## DDX5 Probable ATP-dependent RNA helicase DDX5, Gallus gallus

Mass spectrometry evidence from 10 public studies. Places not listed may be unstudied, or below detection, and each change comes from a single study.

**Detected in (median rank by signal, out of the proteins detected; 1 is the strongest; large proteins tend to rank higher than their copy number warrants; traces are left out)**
DT40 cells; #76 of 5100 (2 studies, 59 to 94)
midbrain; #90 of 5800 (1 study)
bursa of Fabricius (Gallus gallus with Reticuloendotheliosis virus); #120 of 5600 (1 study)
chondrogenic micromass culture; #140 of 5900 (1 study)
brain; #510 of 6300 (1 study)
embryonic fibroblasts; #340 of 2300 (1 study)
liver; #1100 of 3300 (2 studies, 520 to 1600)

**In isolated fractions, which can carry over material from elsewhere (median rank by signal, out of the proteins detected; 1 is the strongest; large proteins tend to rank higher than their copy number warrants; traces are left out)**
DT40 cells, chromatin; #20 of 4200 (1 study)

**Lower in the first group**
day 15 vs day 1 of chondrogenic culture [chondrogenic micromass cultures from chicken embryonic limb bud chondroprogenitor cells]: 11-fold (n=3)
day 6 vs day 1 of chondrogenic culture [chondrogenic micromass cultures from chicken embryonic limb bud chondroprogenitor cells]: 6-fold (n=3)

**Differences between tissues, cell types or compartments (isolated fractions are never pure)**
migrasomes (collagen) vs cell body [Gallus gallus embryo cells]: 3.3-fold lower (n=3)
migrasomes (trypsin) vs cell body [Gallus gallus embryo cells]: 3.3-fold lower (n=2)